# Cavia porcellus UQCRQ, Uncharacterized protein

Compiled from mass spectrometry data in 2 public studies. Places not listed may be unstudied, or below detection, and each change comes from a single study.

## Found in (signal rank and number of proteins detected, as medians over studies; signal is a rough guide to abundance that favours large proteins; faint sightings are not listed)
  cochlea: no. 240 of 1300 (1 study)
  sclera: no. 2000 of 6100 (1 study)
  retina: no. 2300 of 6600 (1 study)
  choroid: no. 3000 of 6700 (1 study)